## glucose-6-phosphate 1-epimerase (At3g01590), Arabidopsis thaliana [AT3G01590]

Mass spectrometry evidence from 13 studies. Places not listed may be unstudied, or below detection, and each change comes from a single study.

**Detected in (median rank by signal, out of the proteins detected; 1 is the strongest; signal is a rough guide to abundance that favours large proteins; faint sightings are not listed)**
mature pollen | rank 1900 of 3700 (1 study)
root | rank 2900 of 6600 (3 studies, 2100 to 3400)
shoot | rank 2600 of 5000 (2 studies, 2400 to 2900)
leaf epidermis (Arabidopsis thaliana with Fusarium graminearum) | rank 2400 of 3600 (1 study)
seedling | rank 3300 of 5800 (5 studies, 3000 to 4600)
whole plant | rank 4400 of 7700 (2 studies, 2900 to 5900)
seed | rank 4900 of 7800 (1 study)

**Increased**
150 mM NaCl for 2 days vs untreated, in Col-0 — seedlings of Arabidopsis thaliana Col-0 — 2.4-fold (n=3)
carbon starvation vs control with carbon, in atg8 nine-gene mutant — Arabidopsis thaliana plants — 1.5-fold (n=4)

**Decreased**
96 h white light vs 0 h (etiolated) — whole seedlings of Arabidopsis thaliana Col-0 grown 3 days in the dark — 2.3-fold (n=3)